Title: SMCHD1 (Structural maintenance of chromosomes flexible hinge domain-containing protein 1) in Homo sapiens (entries 1 to 278 of 836)

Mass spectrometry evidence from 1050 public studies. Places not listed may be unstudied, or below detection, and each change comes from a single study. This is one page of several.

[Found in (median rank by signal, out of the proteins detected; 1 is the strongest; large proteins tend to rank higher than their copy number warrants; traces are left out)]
vertebra bone marrow | rank 37 of 5400 (1 study)
pelvis bone marrow | rank 52 of 5500 (1 study)
skull bone marrow | rank 63 of 4300 (1 study)
NCI-H929 cells | rank 94 of 8500 (1 study)
vertebra | rank 78 of 5700 (1 study)
trophectoderm-like cells | rank 97 of 8600 (1 study)
OCI-Ly1 cells | rank 100 of 7900 (1 study)
pelvis | rank 88 of 5400 (1 study)
RC-K8 cells | rank 120 of 7800 (1 study)
giant cell tumor of bone cells | rank 130 of 7000 (1 study)
fibroblasts (Homo sapiens with Human betaherpesvirus 5) | rank 140 of 6900 (1 study)
iPSC-derived neuronal cells | rank 160 of 7600 (1 study)
LM2 cells | rank 170 of 7400 (1 study)
testis | rank 160 of 5700 (1 study)
MEL202 R625G-DEG cells | rank 190 of 7900 (1 study)
TEX cells | rank 180 of 6800 (1 study)
peripheral blood mononuclear cells | rank 170 of 6100 (4 studies, 140 to 2500)
JJN-3 cells | rank 210 of 8400 (1 study)
NALM-6 cells | rank 200 of 8100 (1 study)
D283 Med cells | rank 230 of 9600 (1 study)
cervical squamous cell carcinoma cells | rank 190 of 6300 (1 study)
NCI-H1568 cells | rank 220 of 7200 (1 study)
osteosarcoma cells | rank 220 of 7100 (1 study)
CD4+CCR6+ T cells | rank 180 of 5000 (1 study)
HLE-B3 cells | rank 190 of 4600 (1 study)
iPSC-derived neural cells | rank 250 of 8300 (1 study)
TIG-3 cells | rank 240 of 6700 (1 study)
soleus muscle | rank 280 of 5800 (1 study)
MDA-MB-468 cells | rank 280 of 5600 (5 studies, 110 to 1500)
SNU-C5 cells (Homo sapiens with Escherichia coli) | rank 380 of 9100 (1 study)
urothelial cells | rank 350 of 7500 (1 study)
embryoid bodies | rank 340 of 7200 (1 study)
MDA-MB-231-LM2 cells | rank 310 of 5600 (1 study)
acute myeloid leukemia cells | rank 270 of 4300 (1 study)
A549 cells (Homo sapiens with Simian adenovirus Y25 with Severe acute respiratory syndrome coronavirus 2) | rank 330 of 6400 (1 study)
urothelial cells (Homo sapiens with BK polyomavirus) | rank 360 of 7500 (1 study)
cancer cell lines | rank 350 of 6900 (2 studies, 280 to 420)
SNU-C5 cells | rank 370 of 8000 (1 study)
1BR3-hTERT cells | rank 370 of 7400 (1 study)
COR-L24 cells | rank 400 of 8500 (1 study)
naive T cells | rank 320 of 5400 (1 study)
A549-hACE2 cells (Homo sapiens with Severe acute respiratory syndrome coronavirus 2) | rank 360 of 6700 (1 study)
memory T cells | rank 330 of 5500 (1 study)
fibroblasts (Homo sapiens with Murine respirovirus) | rank 380 of 7300 (1 study)
fibroblasts | rank 400 of 7300 (3 studies, 320 to 1900)
HCCLM3 cells | rank 350 of 5800 (1 study)
renal proximal tubular epithelial cells (Homo sapiens with BK polyomavirus) | rank 410 of 7500 (1 study)
cultured breast cell line | rank 390 of 6900 (1 study)
renal proximal tubular epithelial cells | rank 410 of 7500 (1 study)
ML-2 cells | rank 370 of 5800 (1 study)
GSC456 glioblastoma stem cells | rank 420 of 7000 (1 study)
SU.86.86 cells | rank 440 of 7900 (1 study)
HFFF-TERT fibroblasts (Homo sapiens with Human betaherpesvirus 5) | rank 420 of 7000 (2 studies, 410 to 430)
LNCaP AI cells | rank 420 of 6700 (1 study)
THP-1 macrophages (Homo sapiens with Vaccinia virus) | rank 440 of 7200 (1 study)
Huh7 cells (Homo sapiens with SARS coronavirus) | rank 420 of 6500 (1 study)
HFFF2 cells (Homo sapiens with Human betaherpesvirus 5) | rank 430 of 6800 (1 study)
GP2d cells | rank 420 of 6200 (1 study)
KBM-7 cells | rank 460 of 7500 (1 study)
Huh7 cells (Homo sapiens with MERS coronavirus) | rank 450 of 6900 (1 study)
pleura | rank 400 of 5500 (1 study)
U1 cells (Homo sapiens with Human immunodeficiency virus 1) | rank 440 of 6400 (1 study)
K029A cells | rank 450 of 6600 (1 study)
prostate tumor orthograft (Homo sapiens with Mus musculus) | rank 310 of 3000 (1 study)
JeKo-1 cells | rank 420 of 5500 (1 study)
HFFF-TERT fibroblasts (Homo sapiens with human cytomegalovirus) | rank 440 of 5800 (1 study)
MD55A3 cells | rank 510 of 7700 (1 study)
A549-hACE2 cells | rank 480 of 6700 (1 study)
OMM2.3 cells | rank 340 of 3300 (1 study)
CD34+ hematopoietic stem/progenitor cells | rank 500 of 7000 (1 study)
MRC-5 cells (Homo sapiens with Simian adenovirus Y25 with Severe acute respiratory syndrome coronavirus 2) | rank 470 of 5900 (1 study)
SK-BR-3 cells | rank 480 of 5600 (1 study)
stem cell-derived cerebral organoids | rank 480 of 5600 (1 study)
HBLAK cells | rank 320 of 2400 (1 study)
Ewing sarcoma xenograft tumors (Homo sapiens with Mus musculus) | rank 490 of 5600 (1 study)
BT-20 cells | rank 590 of 8100 (1 study)
T-ALL cells | rank 580 of 7500 (1 study)
HCT-15 cells | rank 500 of 5400 (1 study)
AML blasts | rank 520 of 5800 (2 studies, 310 to 740)
PL-21 cells | rank 520 of 5700 (1 study)
U937 cells | rank 500 of 5400 (6 studies, 170 to 840)
NCI-H660 cells | rank 670 of 9500 (1 study)
PLB-985 cells | rank 530 of 5900 (1 study)
SNU-423 cells | rank 560 of 6600 (1 study)
MM6 cells | rank 570 of 5900 (1 study)
HL-60 cells | rank 500 of 4600 (6 studies, 120 to 3700)
SIG-M5 cells | rank 580 of 5800 (1 study)
WaGa cells (Homo sapiens with Merkel cell polyomavirus) | rank 500 of 4200 (1 study)
iPSC-derived astrocytes (Homo sapiens with JC polyomavirus) | rank 680 of 7600 (1 study)
Hep3B2.1-7 cells | rank 640 of 6600 (1 study)
osteoblasts | rank 660 of 7100 (1 study)
A673 cells | rank 610 of 5900 (2 studies, 290 to 930)
cultured cancer cells | rank 730 of 8300 (1 study)
Mono-Mac-6 cells | rank 630 of 6000 (1 study)
mesangial cells | rank 670 of 6800 (1 study)
regulatory T cells | rank 460 of 3100 (1 study)
luminal progenitor cells | rank 630 of 5800 (1 study)
GAMG cells | rank 690 of 7000 (2 studies)
PSN1 cells | rank 780 of 8900 (1 study)
HFFF-TERT fibroblasts (Homo sapiens with Vaccinia virus) | rank 700 of 6900 (2 studies, 570 to 820)
HFFF-TERT fibroblasts | rank 700 of 6900 (2 studies, 570 to 820)
HFFF2 cells | rank 690 of 6700 (1 study)
urothelial tumoroids | rank 520 of 3800 (1 study)
iPSC-derived cardioids | rank 580 of 4600 (1 study)
Patu-T cells | rank 450 of 2800 (1 study)
PeTa cells | rank 520 of 3700 (1 study)
LS180 cells | rank 900 of 11000 (1 study)
Kasumi-1 cells | rank 580 of 4500 (3 studies, 360 to 650)
RS4;11 cells | rank 670 of 5800 (1 study)
chronic lymphocytic leukemia cells | rank 550 of 3800 (3 studies, 250 to 610)
BJ-5ta cells | rank 710 of 6400 (1 study)
HT-1080 cells | rank 700 of 6200 (4 studies, 590 to 2200)
neutrophils | rank 490 of 3100 (4 studies, 220 to 1300)
KM12L4a cells | rank 680 of 5600 (1 study)
Merkel cell carcinoma xenograft tumor (Homo sapiens with Mus musculus) | rank 940 of 11000 (1 study)
peripheral blood AML blasts | rank 680 of 5500 (1 study)
MKL-1 cells (Homo sapiens with Merkel cell polyomavirus) | rank 590 of 3900 (1 study)
KG-1 cells | rank 730 of 6000 (1 study)
KG-1a cells | rank 730 of 6000 (1 study)
HEL92.1.7 cells | rank 720 of 5800 (1 study)
iPSC-derived cardiac cells | rank 780 of 6800 (1 study)
N/TERT-1 keratinocytes | rank 790 of 6900 (1 study)
SEM cells | rank 870 of 8100 (1 study)
peripheral blood leukemia cells | rank 730 of 5600 (3 studies, 720 to 730)
tumor pericytes | rank 730 of 5600 (1 study)
lymphoblastoid cells | rank 590 of 3600 (2 studies, 330 to 850)
1411H cells | rank 450 of 2100 (1 study)
UT-7 cells | rank 760 of 5900 (1 study)
LPS141 cells | rank 810 of 6600 (1 study)
lentoid bodies | rank 940 of 8700 (1 study)
MUTZ-3 cells | rank 650 of 4200 (1 study)
OCI-AML5 cells | rank 780 of 5900 (1 study)
Hs 578T cells | rank 760 of 5600 (2 studies, 580 to 950)
1321N1 cells | rank 1100 of 11000 (1 study)
Panc 10.05 cells | rank 760 of 5500 (1 study)
NB4 cells | rank 720 of 4900 (2 studies, 620 to 810)
embryonic stem cells | rank 860 of 7100 (6 studies, 260 to 3000)
KYSE-270 cells | rank 940 of 8300 (1 study)
OCI-AML2 cells | rank 750 of 5200 (2 studies, 730 to 770)
TT cells | rank 950 of 8100 (1 study)
conventional CD4+ T cells | rank 570 of 3000 (1 study)
skull | rank 690 of 4200 (2 studies, 79 to 1300)
HSMM-C3 cells | rank 680 of 4100 (1 study)
BT-549 cells | rank 820 of 5900 (4 studies, 310 to 2300)
Ewing sarcoma cells | rank 910 of 7300 (1 study)
RPMI-8226 cells | rank 750 of 4900 (3 studies, 310 to 1900)
Mast97 cells | rank 1000 of 8700 (1 study)
SKM-1 cells | rank 840 of 6000 (1 study)
midbrain organoids | rank 870 of 6300 (1 study)
KCNR cells | rank 1000 of 8700 (1 study)
SKOV3-IP1 cells | rank 890 of 6300 (1 study)
PNT1A cells | rank 820 of 5300 (1 study)
ME-1 cells | rank 850 of 5800 (1 study)
293T cells (Homo sapiens with Severe acute respiratory syndrome coronavirus 2) | rank 980 of 7600 (1 study)
EOL-1 cells | rank 870 of 5900 (1 study)
U2OS cells | rank 800 of 5000 (19 studies, middle half 450 to 1300)
fibroblasts (Homo sapiens with human cytomegalovirus) | rank 930 of 6600 (1 study)
THP-1 cells (Homo sapiens with Semliki Forest virus) | rank 810 of 4900 (1 study)
Ishikawa cells | rank 850 of 5400 (2 studies, 560 to 1100)
WM239A cells | rank 1000 of 7200 (1 study)
OVCAR-8 cells | rank 950 of 6300 (2 studies, 730 to 1200)
RH36 cells | rank 780 of 4300 (1 study)
OVCAR-3 cells | rank 1100 of 8700 (2 studies, 710 to 1500)
gastric cancer cell lines | rank 1000 of 7500 (1 study)
MAST109 cells | rank 1100 of 8700 (1 study)
blood neutrophils | rank 720 of 3500 (10 studies, middle half 360 to 860)
SCaBER cells | rank 900 of 5400 (1 study)
mesenchymal stem cells | rank 1000 of 6900 (2 studies, 600 to 1400)
SK-MEL-2 cells | rank 1000 of 6600 (1 study)
SET-2 cells | rank 960 of 5900 (1 study)
KMS-34 cells | rank 850 of 4700 (1 study)
ERα-CALUX cells | rank 860 of 4700 (1 study)
OCI-AML3 cells | rank 830 of 4300 (3 studies, 780 to 1200)
activated CD4+ T cells | rank 740 of 3400 (1 study)
RT-112 cells | rank 640 of 2600 (1 study)
low-grade serous ovarian cancer cells | rank 740 of 3400 (1 study)
SCC13 cells | rank 840 of 4400 (1 study)
92-1 cells | rank 700 of 2900 (1 study)
MO3.13 cells | rank 630 of 2400 (2 studies, 140 to 1100)
CD3+ T cells | rank 720 of 3100 (1 study)
B-ALL cells | rank 560 of 1800 (1 study)
ovarian clear cell carcinoma cells | rank 1000 of 6100 (1 study)
MDA-MB-435 cells | rank 590 of 2000 (1 study)
MOLM-13 cells | rank 1100 of 7600 (2 studies, 670 to 1600)
MOLT-4 cells | rank 990 of 5600 (2 studies, 980 to 1000)
hESC-derived organoids | rank 1100 of 7200 (1 study)
NCI-H23 cells | rank 990 of 5400 (2 studies, 750 to 1200)
PC-3 cells | rank 1000 of 5800 (10 studies, middle half 880 to 1300)
induced regulatory T cells | rank 790 of 3500 (1 study)
SH-SY5Y cells | rank 1200 of 7300 (14 studies, middle half 800 to 1600)
DKFZ-BT66 cells | rank 1000 of 5700 (1 study)
pericytes | rank 1100 of 6500 (1 study)
SF188 cells | rank 720 of 2800 (1 study)
143B cells | rank 920 of 4500 (1 study)
HUVEC-CS cells | rank 1100 of 5900 (1 study)
astrocytes (Homo sapiens with Human immunodeficiency virus 1 with Severe acute respiratory syndrome coronavirus 2) | rank 1000 of 5600 (1 study)
AMO-1 cells | rank 870 of 3900 (2 studies, 460 to 1300)
SUM159PT cells | rank 1000 of 5600 (5 studies, 280 to 3500)
H9 embryonic stem cells | rank 940 of 4600 (1 study)
naive B cells | rank 800 of 3300 (2 studies, 410 to 1200)
RKO cells | rank 1000 of 5200 (9 studies, middle half 800 to 1400)
low-density neutrophils | rank 810 of 3200 (1 study)
T2 cells | rank 970 of 4700 (1 study)
SD-1 cells | rank 1100 of 5700 (1 study)
HPB-ALL cells | rank 820 of 3200 (1 study)
kidney tubular epithelial cells | rank 1400 of 9200 (1 study)
Flp-In T-REx 293 cells | rank 1300 of 8300 (1 study)
CD34+ bone marrow cells | rank 930 of 4100 (1 study)
A549 cells (Homo sapiens with Human adenovirus C serotype 5) | rank 1100 of 5600 (1 study)
cortical organoids | rank 1000 of 4900 (4 studies, 630 to 1800)
Burkitt lymphoma tumor | rank 1000 of 4900 (1 study)
MRC-5 cells | rank 1000 of 4700 (2 studies, 540 to 1500)
LX-2 cells | rank 1300 of 7300 (2 studies, 530 to 2000)
medulloblastoma | rank 1300 of 7700 (2 studies, 1300 to 1400)
astrocytes (Homo sapiens with Severe acute respiratory syndrome coronavirus 2) | rank 1100 of 5600 (1 study)
MM.1S cells | rank 1100 of 5600 (8 studies, middle half 530 to 1700)
SW1710 cells | rank 760 of 2500 (1 study)
pancreatic tumor | rank 1400 of 8200 (2 studies, 1200 to 1600)
medulloblastoma tumor | rank 1400 of 8300 (1 study)
PEO1 cells | rank 1200 of 6300 (1 study)
breast | rank 1200 of 5900 (1 study)
HaCaT cells (Homo sapiens with Human alphaherpesvirus 1) | rank 1200 of 5800 (1 study)
nasal mucosa | rank 980 of 4000 (1 study)
OV231 cells | rank 1300 of 7200 (1 study)
tumor | rank 1200 of 6200 (1 study)
MIA PaCa-2 cells | rank 1100 of 5200 (11 studies, middle half 730 to 1300)
CD4+ T cells | rank 1100 of 5200 (4 studies, 780 to 1300)
U-87 MG cells | rank 1300 of 7400 (3 studies, 1100 to 2600)
AC16 cells (Homo sapiens with Severe acute respiratory syndrome coronavirus 2) | rank 1000 of 4400 (1 study)
A2780 cells | rank 1300 of 7300 (3 studies, 1300 to 1400)
LOUCY cells | rank 960 of 3600 (1 study)
iPSC-derived myoblasts | rank 1200 of 5700 (1 study)
LNCaP cells | rank 1100 of 5000 (8 studies, middle half 740 to 1300)
MDA-MB-231 cells | rank 1100 of 4900 (30 studies, middle half 590 to 1800)
T24 cells | rank 1200 of 5700 (3 studies, 260 to 1800)
MOLT-16 cells | rank 940 of 3400 (1 study)
NB1 cells | rank 1500 of 8300 (2 studies, 570 to 2400)
LP-1 cells | rank 1500 of 8100 (1 study)
pancreatic cancer cells | rank 1300 of 6300 (3 studies, 380 to 1500)
DLD-1 cells | rank 1000 of 3800 (9 studies, middle half 870 to 1600)
NLF cells | rank 980 of 3600 (1 study)
SW620 cells | rank 1300 of 6500 (5 studies, 940 to 3000)
induced pluripotent stem cells | rank 1400 of 7300 (17 studies, middle half 940 to 2200)
Caco-2 cells (Homo sapiens with Severe acute respiratory syndrome coronavirus 2) | rank 1200 of 5100 (4 studies, 370 to 1600)
K562 cells | rank 1300 of 5900 (23 studies, middle half 590 to 1700)
urothelial tumor cells | rank 1000 of 3700 (1 study)
iPS cells | rank 950 of 3400 (5 studies, 640 to 1900)
293T cells | rank 1200 of 5400 (2 studies, 1000 to 1400)
synovial membrane | rank 1400 of 7000 (1 study)
OPM-2 cells | rank 1500 of 8100 (1 study)
OECM-1 cells | rank 1300 of 6700 (1 study)
iPSC-derived midbrain progenitor cells | rank 1400 of 6700 (1 study)
HEK293 cells | rank 1300 of 6000 (44 studies, middle half 900 to 1800)
OV81.2 cells | rank 1400 of 7200 (1 study)
PEER cells | rank 970 of 3400 (1 study)
P12-ICHIKAWA cells | rank 970 of 3300 (1 study)
UPMD2 cells | rank 950 of 3200 (1 study)
bone marrow stromal stem cells | rank 1000 of 3700 (1 study)
imBMEP-A cells | rank 1000 of 3500 (1 study)
monocytes (Homo sapiens with Zika virus) | rank 900 of 2800 (1 study)
Flp-In 293 cells | rank 1500 of 7700 (1 study)
HFF-1 cells (Homo sapiens with Human betaherpesvirus 5) | rank 1200 of 5100 (1 study)
EGI-1 cells | rank 1300 of 5800 (1 study)
VL-17A cells | rank 1300 of 6100 (1 study)
proximal tubular epithelial cells | rank 1400 of 6400 (1 study)
iPSC-derived retinal pigment epithelium | rank 1500 of 7600 (1 study)
astrocytes | rank 1100 of 4000 (2 studies, 980 to 1200)
thymus | rank 960 of 3100 (1 study)
RD cells | rank 1500 of 7700 (2 studies, 1000 to 2000)
DKFZ-BT40 cells | rank 1300 of 5600 (1 study)
peripheral blood leukocytes | rank 1100 of 4100 (1 study)
U251 cells | rank 1300 of 5400 (3 studies, 670 to 1300)
pericytes (Homo sapiens with Severe acute respiratory syndrome coronavirus 2) | rank 1400 of 6500 (1 study)
LM3 cells | rank 1300 of 5300 (1 study)
lymphoma cell lines | rank 1700 of 9100 (1 study)
pericytes (Homo sapiens with Human immunodeficiency virus 1 with Severe acute respiratory syndrome coronavirus 2) | rank 1500 of 6500 (1 study)
neural stem cell spheroids | rank 930 of 2600 (1 study)
HCT116 cells | rank 1300 of 5400 (31 studies, middle half 950 to 1700)